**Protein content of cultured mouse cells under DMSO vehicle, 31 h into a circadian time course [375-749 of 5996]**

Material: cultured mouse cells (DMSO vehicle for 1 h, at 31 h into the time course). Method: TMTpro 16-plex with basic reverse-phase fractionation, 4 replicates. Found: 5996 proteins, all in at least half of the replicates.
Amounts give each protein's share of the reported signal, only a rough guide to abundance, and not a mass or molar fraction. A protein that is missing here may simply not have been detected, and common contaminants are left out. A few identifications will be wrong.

Rank,Symbol,Accession,Protein name,Abundance (%)
375,Rpl13a,P19253,Large ribosomal subunit protein uL13,0.058
376,Eif2s2,Q99L45,Eukaryotic translation initiation factor 2 subunit 2,0.058
377,Prep,Q9QUR6,Prolyl endopeptidase,0.057
378,Acadvl,P50544,"Very long-chain specific acyl-CoA dehydrogenase, mitochondrial",0.057
379,Pdxdc1,Q99K01,Pyridoxal-dependent decarboxylase domain-containing protein 1,0.057
380,Palm,Q9Z0P4,Paralemmin-1,0.057
381,Rpl11,Q9CXW4,Large ribosomal subunit protein uL5,0.057
382,Etfa,Q99LC5,"Electron transfer flavoprotein subunit alpha, mitochondrial",0.057
383,Ubr4,A2AN08,E3 ubiquitin-protein ligase UBR4,0.057
384,Tkfc,Q8VC30,Triokinase/FMN cyclase,0.057
385,Strap,Q9Z1Z2,Serine-threonine kinase receptor-associated protein,0.057
386,Vapb,Q9QY76,Vesicle-associated membrane protein-associated protein B,0.057
387,Uggt1,Q6P5E4,UDP-glucose:glycoprotein glucosyltransferase 1,0.057
388,Tomm70,Q9CZW5,Mitochondrial import receptor subunit TOM70,0.057
389,Pdcd6ip,Q9WU78,Programmed cell death 6-interacting protein,0.057
390,Rars1,Q9D0I9,"Arginine--tRNA ligase, cytoplasmic",0.057
391,Psme1,P97371,Proteasome activator complex subunit 1,0.056
392,Nans,Q99J77,N-acetylneuraminate-9-phosphate synthase,0.056
393,Fubp1,Q91WJ8,Far upstream element-binding protein 1,0.056
394,Smc3,Q9CW03,Structural maintenance of chromosomes protein 3,0.056
395,Lamb2,Q61292,Laminin subunit beta-2,0.056
396,Arpc5,Q9CPW4,Actin-related protein 2/3 complex subunit 5,0.056
397,Phldb2,Q8K1N2,Pleckstrin homology-like domain family B member 2,0.056
398,Ap2m1,P84091,AP-2 complex subunit mu,0.056
399,H2bc9,Q64478,Histone H2B type 1-H,0.056
400,Ddx3x,Q62167,ATP-dependent RNA helicase DDX3X,0.056
401,Gba1,P17439,Lysosomal acid glucosylceramidase,0.056
402,Anxa8,O35640,Annexin A8,0.056
403,Gpx1,P11352,Glutathione peroxidase 1,0.056
404,Scp2,P32020,Sterol carrier protein 2,0.056
405,Csrp1,P97315,Cysteine and glycine-rich protein 1,0.056
406,Eif3l,Q8QZY1,Eukaryotic translation initiation factor 3 subunit L,0.055
407,S100a10,P08207,Protein S100-A10,0.055
408,Atp5po,Q9DB20,"ATP synthase peripheral stalk subunit OSCP, mitochondrial",0.055
409,Emilin1,Q99K41,EMILIN-1,0.055
410,Pacsin2,Q9WVE8,Protein kinase C and casein kinase substrate in neurons protein 2,0.055
411,Nckap1,P28660,Nck-associated protein 1,0.055
412,Ccar2,Q8VDP4,Cell cycle and apoptosis regulator protein 2,0.055
413,Nomo1,Q6GQT9,BOS complex subunit NOMO1,0.055
414,Fkbp4,P30416,Peptidyl-prolyl cis-trans isomerase FKBP4,0.055
415,Svil,Q8K4L3,Supervillin,0.055
416,Rpl5,P47962,Large ribosomal subunit protein uL18,0.055
417,Oplah,Q8K010,5-oxoprolinase,0.055
418,Map1b,P14873,Microtubule-associated protein 1B,0.055
419,Ifit1,Q64282,Antiviral innate immune response effector IFIT1,0.054
420,Tufm,Q8BFR5,"Elongation factor Tu, mitochondrial",0.054
421,Ran,P62827,GTP-binding nuclear protein Ran,0.054
422,Ugdh,O70475,UDP-glucose 6-dehydrogenase,0.054
423,Gsto1,O09131,Glutathione S-transferase omega-1,0.054
424,Hars1,Q61035,"Histidine--tRNA ligase, cytoplasmic",0.054
425,Plod3,Q9R0E1,Multifunctional procollagen lysine hydroxylase and glycosyltransferase LH3,0.054
426,Hnrnpa3,Q8BG05,Heterogeneous nuclear ribonucleoprotein A3,0.054
427,Cbx3,P23198,Chromobox protein homolog 3,0.054
428,Hexb,P20060,Beta-hexosaminidase subunit beta,0.053
429,Nme2,Q01768,Nucleoside diphosphate kinase B,0.053
430,Ephx1,Q9D379,Epoxide hydrolase 1,0.053
431,Scpep1,Q920A5,Retinoid-inducible serine carboxypeptidase,0.053
432,Ybx1,P62960,Y-box-binding protein 1,0.053
433,Nsf,P46460,Vesicle-fusing ATPase,0.053
434,Etf1,Q8BWY3,Eukaryotic peptide chain release factor subunit 1,0.053
435,Eif4g2,Q62448,Eukaryotic translation initiation factor 4 gamma 2,0.053
436,Syncrip,Q7TMK9,Heterogeneous nuclear ribonucleoprotein Q,0.053
437,Eif2s3x,Q9Z0N1,"Eukaryotic translation initiation factor 2 subunit 3, X-linked",0.053
438,Actr2,P61161,Actin-related protein 2,0.053
439,Psmc3,O88685,26S proteasome regulatory subunit 6A,0.053
440,Myo18a,Q9JMH9,Unconventional myosin-XVIIIa,0.053
441,Lrrn4,P59383,Leucine-rich repeat neuronal protein 4,0.053
442,Rdx,P26043,Radixin,0.053
443,Rpl35,Q6ZWV7,Large ribosomal subunit protein uL29,0.053
444,Synpo,Q8CC35,Synaptopodin,0.053
445,Ddx1,Q91VR5,ATP-dependent RNA helicase DDX1,0.052
446,Rpl19,P84099,Large ribosomal subunit protein eL19,0.052
447,Paics,Q9DCL9,Bifunctional phosphoribosylaminoimidazole carboxylase/phosphoribosylaminoimidazole succinocarboxamide synthetase,0.052
448,Yars1,Q91WQ3,"Tyrosine--tRNA ligase, cytoplasmic",0.052
449,Gsn,P13020,Gelsolin,0.052
450,Smc1a,Q9CU62,Structural maintenance of chromosomes protein 1A,0.052
451,Septin2,P42208,Septin-2,0.052
452,Txnrd1,Q9JMH6,"Thioredoxin reductase 1, cytoplasmic",0.052
453,Ap2a1,P17426,AP-2 complex subunit alpha-1,0.052
454,Farsb,Q9WUA2,Phenylalanine--tRNA ligase beta subunit,0.052
455,Supt16h,Q920B9,FACT complex subunit SPT16,0.052
456,Tars1,Q9D0R2,"Threonine--tRNA ligase 1, cytoplasmic",0.052
457,Fkbp10,Q61576,Peptidyl-prolyl cis-trans isomerase FKBP10,0.052
458,Dnajc13,D4AFX7,DnaJ heat shock protein family (Hsp40) member C13,0.052
459,Psmc5,P62196,26S proteasome regulatory subunit 8,0.052
460,Qars1,Q8BML9,Glutamine--tRNA ligase,0.051
461,Ndufa4,Q62425,Cytochrome c oxidase subunit NDUFA4,0.051
462,H1-0,P10922,Histone H1.0,0.051
463,Rpl29,P47915,Large ribosomal subunit protein eL29,0.051
464,Ifi204,P0DOV2,Interferon-activable protein 204,0.051
465,Rpl12,P35979,Large ribosomal subunit protein uL11,0.051
466,Tmed10,Q9D1D4,Transmembrane emp24 domain-containing protein 10,0.051
467,Larp1,Q6ZQ58,La-related protein 1,0.051
468,Abce1,P61222,ATP-binding cassette sub-family E member 1,0.051
469,Arhgef5,E9Q7D5,Rho guanine nucleotide exchange factor 5,0.051
470,Dpysl2,O08553,Dihydropyrimidinase-related protein 2,0.051
471,Raly,Q64012,RNA-binding protein Raly,0.051
472,Dnaja1,P63037,DnaJ homolog subfamily A member 1,0.051
473,Ap3b1,Q9Z1T1,AP-3 complex subunit beta-1,0.051
474,Add1,Q9QYC0,Alpha-adducin,0.051
475,Pfn1,P62962,Profilin-1,0.051
476,Skt,A2AQ25,Sickle tail protein,0.051
477,Idh1,O88844,Isocitrate dehydrogenase [NADP] cytoplasmic,0.051
478,Rps17,P63276,Small ribosomal subunit protein eS17,0.051
479,Ptpn23,Q6PB44,Tyrosine-protein phosphatase non-receptor type 23,0.05
480,Sec16a,E9QAT4,Protein transport protein Sec16A,0.05
481,Gars1,Q9CZD3,Glycine--tRNA ligase,0.05
482,Mecp2,Q9Z2D6,Methyl-CpG-binding protein 2,0.05
483,Capn2,O08529,Calpain-2 catalytic subunit,0.05
484,Ube2l3,P68037,Ubiquitin-conjugating enzyme E2 L3,0.05
485,Impdh2,P24547,Inosine-5'-monophosphate dehydrogenase 2,0.05
486,Anxa3,O35639,Annexin A3,0.05
487,Rpl24,Q8BP67,Large ribosomal subunit protein eL24,0.05
488,Parp1,P11103,Poly [ADP-ribose] polymerase 1,0.05
489,Uqcrc2,Q9DB77,"Cytochrome b-c1 complex subunit 2, mitochondrial",0.05
490,Thrap3,Q569Z6,Thyroid hormone receptor-associated protein 3,0.05
491,Hcfc1,Q61191,Host cell factor 1,0.05
492,Atrx,Q61687,Transcriptional regulator ATRX,0.05
493,Tagln2,Q9WVA4,Transgelin-2,0.05
494,Cndp2,Q9D1A2,Cytosolic non-specific dipeptidase,0.049
495,Vat1,Q62465,Synaptic vesicle membrane protein VAT-1 homolog,0.049
496,Mlec,Q6ZQI3,Malectin,0.049
497,Pebp1,P70296,Phosphatidylethanolamine-binding protein 1,0.049
498,Ikbip,Q9DBZ1,Inhibitor of nuclear factor kappa-B kinase-interacting protein,0.049
499,Mmut,P16332,"Methylmalonyl-CoA mutase, mitochondrial",0.049
500,Tmem43,Q9DBS1,Transmembrane protein 43,0.049
501,Txndc5,Q91W90,Thioredoxin domain-containing protein 5,0.049
502,Flot1,O08917,Flotillin-1,0.049
503,Dlat,Q8BMF4,"Dihydrolipoyllysine-residue acetyltransferase component of pyruvate dehydrogenase complex, mitochondrial",0.049
504,Copg1,Q9QZE5,Coatomer subunit gamma-1,0.049
505,Rps8,P62242,Small ribosomal subunit protein eS8,0.049
506,Osbp,Q3B7Z2,Oxysterol-binding protein 1,0.049
507,Ddx6,P54823,Probable ATP-dependent RNA helicase DDX6,0.049
508,Map2k1,P31938,Dual specificity mitogen-activated protein kinase kinase 1,0.049
509,Polr2a,P08775,DNA-directed RNA polymerase II subunit RPB1,0.048
510,Por,P37040,NADPH--cytochrome P450 reductase,0.048
511,Ogfr,Q99PG2,Opioid growth factor receptor,0.048
512,Psmd6,Q99JI4,26S proteasome non-ATPase regulatory subunit 6,0.048
513,Slc25a5,P51881,ADP/ATP translocase 2,0.048
514,Skp1,Q9WTX5,S-phase kinase-associated protein 1,0.048
515,Slit3,Q9WVB4,Slit homolog 3 protein,0.048
516,Usp5,P56399,Ubiquitin carboxyl-terminal hydrolase 5,0.048
517,Nucks1,Q80XU3,Nuclear ubiquitous casein and cyclin-dependent kinase substrate 1,0.048
518,Ltbp4,Q8K4G1,Latent-transforming growth factor beta-binding protein 4,0.048
519,Asph,Q8BSY0,Aspartyl/asparaginyl beta-hydroxylase,0.048
520,Hk2,O08528,Hexokinase-2,0.048
521,Zmpste24,Q80W54,CAAX prenyl protease 1 homolog,0.047
522,Dync1li1,Q8R1Q8,Cytoplasmic dynein 1 light intermediate chain 1,0.047
523,Sf3b3,Q921M3,Splicing factor 3B subunit 3,0.047
524,Manf,Q9CXI5,Mesencephalic astrocyte-derived neurotrophic factor,0.047
525,Actr3,Q99JY9,Actin-related protein 3,0.047
526,Ltbp3,Q61810,Latent-transforming growth factor beta-binding protein 3,0.047
527,Nedd4,P46935,E3 ubiquitin-protein ligase NEDD4,0.047
528,Psma7,Q9Z2U0,Proteasome subunit alpha type-7,0.047
529,Prpf19,Q99KP6,Pre-mRNA-processing factor 19,0.047
530,Vdac3,Q60931,Non-selective voltage-gated ion channel VDAC3,0.047
531,Rrm1,P07742,Ribonucleoside-diphosphate reductase large subunit,0.047
532,Fh,P97807,"Fumarate hydratase, mitochondrial",0.046
533,Trip11,E9Q512,Thyroid hormone receptor interactor 11,0.046
534,Inf2,Q0GNC1,Inverted formin-2,0.046
535,Top2b,Q64511,DNA topoisomerase 2-beta,0.046
536,Etfdh,Q921G7,"Electron transfer flavoprotein-ubiquinone oxidoreductase, mitochondrial",0.046
537,Acaa1a,Q921H8,"3-ketoacyl-CoA thiolase A, peroxisomal",0.046
538,Rab1a,P62821,Ras-related protein Rab-1A,0.046
539,Coro1b,Q9WUM3,Coronin-1B,0.046
540,Psat1,Q99K85,Phosphoserine aminotransferase,0.046
541,Eef1d,P57776,Elongation factor 1-delta,0.046
542,Rangap1,P46061,Ran GTPase-activating protein 1,0.046
543,H1-5,P43276,Histone H1.5,0.046
544,Chd4,Q6PDQ2,Chromodomain-helicase-DNA-binding protein 4,0.046
545,Pa2g4,P50580,Proliferation-associated protein 2G4,0.046
546,Sdhb,Q9CQA3,"Succinate dehydrogenase [ubiquinone] iron-sulfur subunit, mitochondrial",0.046
547,Tmod3,Q9JHJ0,Tropomodulin-3,0.046
548,Atp1b1,P14094,Sodium/potassium-transporting ATPase subunit beta-1,0.046
549,Ywhag,P61982,14-3-3 protein gamma,0.045
550,Naxe,Q8K4Z3,NAD(P)H-hydrate epimerase,0.045
551,Fbl,P35550,rRNA 2'-O-methyltransferase fibrillarin,0.045
552,Nucb1,Q02819,Nucleobindin-1,0.045
553,Sec23ip,Q6NZC7,SEC23-interacting protein,0.045
554,Cct2,P80314,T-complex protein 1 subunit beta,0.045
555,Srrt,Q99MR6,Serrate RNA effector molecule homolog,0.045
556,Thop1,Q8C1A5,Thimet oligopeptidase,0.045
557,Ppfibp1,Q8C8U0,Liprin-beta-1,0.045
558,Suclg1,Q9WUM5,"Succinate--CoA ligase [ADP/GDP-forming] subunit alpha, mitochondrial",0.045
559,Ndufs1,Q91VD9,"NADH-ubiquinone oxidoreductase 75 kDa subunit, mitochondrial",0.045
560,Ablim1,Q8K4G5,Actin-binding LIM protein 1,0.045
561,Oxct1,Q9D0K2,"Succinyl-CoA:3-ketoacid coenzyme A transferase 1, mitochondrial",0.045
562,Eps15l1,Q60902,Epidermal growth factor receptor substrate 15-like 1,0.045
563,Rps24,P62849,Small ribosomal subunit protein eS24,0.045
564,Plaa,P27612,Phospholipase A-2-activating protein,0.045
565,Dnajb11,Q99KV1,DnaJ homolog subfamily B member 11,0.044
566,Acat1,Q8QZT1,"Acetyl-CoA acetyltransferase, mitochondrial",0.044
567,Afdn,Q9QZQ1,Afadin,0.044
568,Cycs,P62897,"Cytochrome c, somatic",0.044
569,Rpl13,P47963,Large ribosomal subunit protein eL13,0.044
570,Srp72,F8VQC1,Signal recognition particle subunit SRP72,0.044
571,Fxr1,Q61584,RNA-binding protein FXR1,0.044
572,Dbnl,Q62418,Drebrin-like protein,0.044
573,Snx9,Q91VH2,Sorting nexin-9,0.044
574,Psmd12,Q9D8W5,26S proteasome non-ATPase regulatory subunit 12,0.044
575,Atp2b1,G5E829,Plasma membrane calcium-transporting ATPase 1,0.044
576,Pc,Q05920,"Pyruvate carboxylase, mitochondrial",0.044
577,Man2a1,P27046,Alpha-mannosidase 2,0.044
578,Pdcd11,Q6NS46,Protein RRP5 homolog,0.044
579,Col6a1,Q04857,Collagen alpha-1(VI) chain,0.044
580,Rpl34,Q9D1R9,Large ribosomal subunit protein eL34,0.044
581,Dstn,Q9R0P5,Destrin,0.044
582,Ahcy,P50247,Adenosylhomocysteinase,0.044
583,Vapa,Q9WV55,Vesicle-associated membrane protein-associated protein A,0.044
584,Mgst1,Q91VS7,Microsomal glutathione S-transferase 1,0.044
585,Naa15,Q80UM3,"N-alpha-acetyltransferase 15, NatA auxiliary subunit",0.043
586,Lonp1,Q8CGK3,"Lon protease homolog, mitochondrial",0.043
587,Capn1,O35350,Calpain-1 catalytic subunit,0.043
588,Itgav,P43406,Integrin alpha-V,0.043
589,Ppp1r12a,Q9DBR7,Protein phosphatase 1 regulatory subunit 12A,0.043
590,Bclaf1,Q8K019,Bcl-2-associated transcription factor 1,0.043
591,Ddost,O54734,Dolichyl-diphosphooligosaccharide--protein glycosyltransferase 48 kDa subunit,0.043
592,Rtcb,Q99LF4,RNA-splicing ligase RtcB homolog,0.043
593,Rpl9,P51410,Large ribosomal subunit protein uL6,0.043
594,Esd,Q9R0P3,S-formylglutathione hydrolase,0.043
595,Ascc3,E9PZJ8,Activating signal cointegrator 1 complex subunit 3,0.043
596,Diaph1,O08808,Protein diaphanous homolog 1,0.043
597,Hsd17b4,P51660,Peroxisomal multifunctional enzyme type 2,0.043
598,Ppp2r1a,Q76MZ3,Serine/threonine-protein phosphatase 2A 65 kDa regulatory subunit A alpha isoform,0.043
599,Echs1,Q8BH95,"Enoyl-CoA hydratase, mitochondrial",0.043
600,Hmgn1,P18608,Non-histone chromosomal protein HMG-14,0.043
601,Fkbp7,O54998,Peptidyl-prolyl cis-trans isomerase FKBP7,0.043
602,Rplp2,P99027,Large ribosomal subunit protein P2,0.043
603,Erap1,Q9EQH2,Endoplasmic reticulum aminopeptidase 1,0.043
604,Rps13,P62301,Small ribosomal subunit protein uS15,0.043
605,Hnrnpa1,P49312,Heterogeneous nuclear ribonucleoprotein A1,0.042
606,Rps16,P14131,Small ribosomal subunit protein uS9,0.042
607,Hip1,Q8VD75,Huntingtin-interacting protein 1,0.042
608,Sec24c,G3X972,"SEC24 homolog C, COPII coat complex component",0.042
609,Dpysl3,Q62188,Dihydropyrimidinase-related protein 3,0.042
610,Ap1m1,P35585,AP-1 complex subunit mu-1,0.042
611,Naga,Q9QWR8,Alpha-N-acetylgalactosaminidase,0.042
612,Add3,Q9QYB5,Gamma-adducin,0.042
613,Gmps,Q3THK7,GMP synthase [glutamine-hydrolyzing],0.042
614,Rps20,P60867,Small ribosomal subunit protein uS10,0.042
615,Fundc2,Q9D6K8,FUN14 domain-containing protein 2,0.042
616,Rps6,P62754,Small ribosomal subunit protein eS6,0.042
617,Usp14,Q9JMA1,Ubiquitin carboxyl-terminal hydrolase 14,0.042
618,Eif3d,O70194,Eukaryotic translation initiation factor 3 subunit D,0.042
619,Grpel1,Q99LP6,"GrpE protein homolog 1, mitochondrial",0.042
620,Hsph1,Q61699,Heat shock protein 105 kDa,0.042
621,Sfxn3,Q91V61,Sideroflexin-3,0.042
622,Atp6v1e1,P50518,V-type proton ATPase subunit E 1,0.042
623,Nop56,Q9D6Z1,Nucleolar protein 56,0.042
624,Tmpo,Q61033,"Lamina-associated polypeptide 2, isoforms alpha/zeta",0.042
625,Copb2,O55029,Coatomer subunit beta',0.042
626,Xpnpep1,Q6P1B1,Xaa-Pro aminopeptidase 1,0.042
627,Ogdh,Q60597,2-oxoglutarate dehydrogenase complex component E1,0.042
628,Sec62,Q8BU14,Translocation protein SEC62,0.042
629,Gpm6a,P35802,Neuronal membrane glycoprotein M6-a,0.042
630,Q91WE4,Q91WE4,UPF0729 protein C18orf32 homolog,0.041
631,Idh3b,Q91VA7,Isocitrate dehydrogenase,0.041
632,Tagln,P37804,Transgelin,0.041
633,Rpl27,P61358,Large ribosomal subunit protein eL27,0.041
634,Dnm2,P39054,Dynamin-2,0.041
635,Nup98,Q6PFD9,Nuclear pore complex protein Nup98-Nup96,0.041
636,Ilk,O55222,Scaffold protein ILK,0.041
637,Atp5f1c,Q91VR2,"ATP synthase F(1) complex subunit gamma, mitochondrial",0.041
638,Erbin,Q80TH2,Erbin,0.041
639,Pdha1,P35486,"Pyruvate dehydrogenase E1 component subunit alpha, somatic form, mitochondrial",0.041
640,Ptpa,P58389,Serine/threonine-protein phosphatase 2A activator,0.041
641,Rab2a,P53994,Ras-related protein Rab-2A,0.041
642,Clic4,Q9QYB1,Chloride intracellular channel protein 4,0.041
643,Ak1,Q9R0Y5,Adenylate kinase isoenzyme 1,0.041
644,Spag9,Q58A65,C-Jun-amino-terminal kinase-interacting protein 4,0.041
645,Kank2,Q8BX02,KN motif and ankyrin repeat domain-containing protein 2,0.04
646,Nars1,Q8BP47,"Asparagine--tRNA ligase, cytoplasmic",0.04
647,Thbs1,P35441,Thrombospondin-1,0.04
648,Stat3,P42227,Signal transducer and activator of transcription 3,0.04
649,Set,Q9EQU5,Protein SET,0.04
650,Sgpl1,Q8R0X7,Sphingosine-1-phosphate lyase 1,0.04
651,Rnh1,Q91VI7,Ribonuclease inhibitor,0.04
652,Gnas,Q6R0H7,Guanine nucleotide-binding protein G(s) subunit alpha isoforms XLas,0.04
653,Adk,P55264,Adenosine kinase,0.04
654,Mthfd1l,Q3V3R1,"Monofunctional C1-tetrahydrofolate synthase, mitochondrial",0.04
655,Lman1,Q9D0F3,Protein ERGIC-53,0.04
656,Xpo1,Q6P5F9,Exportin-1,0.04
657,Snx5,Q9D8U8,Sorting nexin-5,0.04
658,Gspt1,Q8R050,Eukaryotic peptide chain release factor GTP-binding subunit ERF3A,0.04
659,Fkbp15,Q6P9Q6,FK506-binding protein 15,0.04
660,Specc1,Q5SXY1,Cytospin-B,0.04
661,Caprin1,Q60865,Caprin-1,0.04
662,Sdha,Q8K2B3,"Succinate dehydrogenase [ubiquinone] flavoprotein subunit, mitochondrial",0.04
663,Arcn1,Q5XJY5,Coatomer subunit delta,0.04
664,Samd9l,Q69Z37,Sterile alpha motif domain-containing protein 9-like,0.04
665,Gaa,P70699,Lysosomal alpha-glucosidase,0.04
666,Aldh9a1,Q9JLJ2,4-trimethylaminobutyraldehyde dehydrogenase,0.04
667,Bicc1,Q99MQ1,Protein bicaudal C homolog 1,0.04
668,Ywhaq,P68254,14-3-3 protein theta,0.039
669,G6pdx,Q00612,Glucose-6-phosphate 1-dehydrogenase X,0.039
670,Cyfip1,Q7TMB8,Cytoplasmic FMR1-interacting protein 1,0.039
671,Tcaf2,Q921K8,TRPM8 channel-associated factor 2,0.039
672,Lrrc59,Q922Q8,Leucine-rich repeat-containing protein 59,0.039
673,Nup133,Q8R0G9,Nuclear pore complex protein Nup133,0.039
674,Pml,Q60953,Protein PML,0.039
675,Gsr,P47791,"Glutathione reductase, mitochondrial",0.039
676,Srp54,P14576,Signal recognition particle subunit SRP54,0.039
677,Luc7l3,Q5SUF2,Luc7-like protein 3,0.039
678,Gbf1,Q6DFZ1,Golgi-specific brefeldin A-resistance guanine nucleotide exchange factor 1,0.039
679,Psmc1,P62192,26S proteasome regulatory subunit 4,0.039
680,Tjp2,Q9Z0U1,Tight junction protein 2,0.039
681,Rpl18,P35980,Large ribosomal subunit protein eL18,0.039
682,Aimp2,Q8R010,Aminoacyl tRNA synthase complex-interacting multifunctional protein 2,0.039
683,Ptpn11,P35235,Tyrosine-protein phosphatase non-receptor type 11,0.039
684,Glod4,Q9CPV4,Glyoxalase domain-containing protein 4,0.039
685,Nid1,P10493,Nidogen-1,0.039
686,Psmc2,P46471,26S proteasome regulatory subunit 7,0.039
687,Psma6,Q9QUM9,Proteasome subunit alpha type-6,0.039
688,Zfr,O88532,Zinc finger RNA-binding protein,0.039
689,Creld1,Q91XD7,Protein disulfide isomerase Creld1,0.039
690,Dock7,Q8R1A4,Dedicator of cytokinesis protein 7,0.039
691,Cse1l,Q9ERK4,Exportin-2,0.039
692,Rbm17,Q8JZX4,Splicing factor 45,0.039
693,Lap3,Q9CPY7,Cytosol aminopeptidase,0.039
694,Rpl15,Q9CZM2,Large ribosomal subunit protein eL15,0.039
695,Cs,Q9CZU6,"Citrate synthase, mitochondrial",0.039
696,Zc3h15,Q3TIV5,Zinc finger CCCH domain-containing protein 15,0.039
697,Nf1,Q04690,Neurofibromin,0.039
698,Dnm1l,Q8K1M6,Dynamin-1-like protein,0.039
699,Cad,B2RQC6,Multifunctional protein CAD,0.039
700,Adh5,P28474,Alcohol dehydrogenase class-3,0.038
701,Cnn2,Q08093,Calponin-2,0.038
702,Aldh3a1,P47739,"Aldehyde dehydrogenase, dimeric NADP-preferring",0.038
703,Khdrbs1,Q60749,"KH domain-containing, RNA-binding, signal transduction-associated protein 1",0.038
704,Arpc1b,Q9WV32,Actin-related protein 2/3 complex subunit 1B,0.038
705,Washc2,Q6PGL7,WASH complex subunit 2,0.038
706,Manba,Q8K2I4,Beta-mannosidase,0.038
707,Blmh,Q8R016,Bleomycin hydrolase,0.038
708,Gja1,P23242,Gap junction alpha-1 protein,0.038
709,Tln2,Q71LX4,Talin-2,0.038
710,Bzw1,Q9CQC6,eIF5-mimic protein 2,0.038
711,Cfh,P06909,Complement factor H,0.038
712,Cpsf7,Q8BTV2,Cleavage and polyadenylation specificity factor subunit 7,0.038
713,Aco1,P28271,Cytoplasmic aconitate hydratase,0.038
714,H1-2,P15864,Histone H1.2,0.038
715,Gorasp2,Q99JX3,Golgi reassembly-stacking protein 2,0.038
716,Mtap,Q9CQ65,S-methyl-5'-thioadenosine phosphorylase,0.038
717,Sh3pxd2b,A2AAY5,SH3 and PX domain-containing protein 2B,0.038
718,Gfpt2,Q9Z2Z9,Glutamine--fructose-6-phosphate aminotransferase [isomerizing] 2,0.038
719,Lin7c,O88952,Protein lin-7 homolog C,0.038
720,Clint1,Q99KN9,Clathrin interactor 1,0.038
721,Cd2ap,Q9JLQ0,CD2-associated protein,0.038
722,Cdv3,Q4VAA2,Protein CDV3,0.037
723,Me1,P06801,NADP-dependent malic enzyme,0.037
724,Clpx,Q9JHS4,"ATP-dependent clpX-like chaperone, mitochondrial",0.037
725,Dkc1,Q9ESX5,H/ACA ribonucleoprotein complex subunit DKC1,0.037
726,Lmnb2,P21619,Lamin-B2,0.037
727,Elob,P62869,Elongin-B,0.037
728,Rpl23,P62830,Large ribosomal subunit protein uL14,0.037
729,Washc5,Q8C2E7,WASH complex subunit 5,0.037
730,Ugt1a7,Q6ZQM8,UDP-glucuronosyltransferase 1A7,0.037
731,Rps18-ps6,F6YVP7,Small ribosomal subunit protein uS13,0.037
732,Xrn2,Q9DBR1,5'-3' exoribonuclease 2,0.037
733,Smchd1,Q6P5D8,Structural maintenance of chromosomes flexible hinge domain-containing protein 1,0.037
734,Eif3i,Q9QZD9,Eukaryotic translation initiation factor 3 subunit I,0.037
735,Asah1,Q9WV54,Acid ceramidase,0.037
736,Cnot1,Q6ZQ08,CCR4-NOT transcription complex subunit 1,0.037
737,Cacybp,Q9CXW3,Calcyclin-binding protein,0.037
738,Tnpo1,Q8BFY9,Transportin-1,0.037
739,Cdc5l,Q6A068,Cell division cycle 5-like protein,0.037
740,Ola1,Q9CZ30,Obg-like ATPase 1,0.037
741,Grn,P28798,Progranulin,0.037
742,Hadhb,Q99JY0,"Trifunctional enzyme subunit beta, mitochondrial",0.037
743,Rpl27a,P14115,Large ribosomal subunit protein uL15,0.037
744,Rab14,Q91V41,Ras-related protein Rab-14,0.036
745,Ppp1r12c,Q3UMT1,Protein phosphatase 1 regulatory subunit 12C,0.036
746,Dtx3l,Q3UIR3,E3 ubiquitin-protein ligase DTX3L,0.036
747,Bpnt1,Q9Z0S1,"3'(2'),5'-bisphosphate nucleotidase 1",0.036
748,H6pd,Q8CFX1,GDH/6PGL endoplasmic bifunctional protein,0.036
749,Gcc2,Q8CHG3,GRIP and coiled-coil domain-containing protein 2,0.036